Title: Light-harvesting protein of photosystem I___(1 of 2) K08910 - light-harvesting complex I chlorophyll a/b binding protein 4 (LHCA4) (LHCA6) in Chlamydomonas reinhardtii [Cre06.g278213.t1.1]

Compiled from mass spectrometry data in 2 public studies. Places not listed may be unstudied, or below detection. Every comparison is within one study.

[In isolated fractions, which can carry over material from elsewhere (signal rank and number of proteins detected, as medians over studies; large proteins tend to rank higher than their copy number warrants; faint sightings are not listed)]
cultured cells, thylakoid membranes  no. 22 of 1300 (1 study)

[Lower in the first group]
high light for 24 h vs normal light, in Chlamydomonas reinhardtii cells grown photoautotrophically in TP medium (strains CC-124, CC-125 and CC-4375 IFT46::YFP): 2.4-fold (n=12)

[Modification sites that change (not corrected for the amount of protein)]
S240 phosphorylation (Cre06.g278213.t1.1): high light for 24 h vs normal light, in Chlamydomonas reinhardtii cells grown photoautotrophically in TP medium (strains CC-124, CC-125 and CC-4375 IFT46::YFP): 3.2-fold lower (n=12)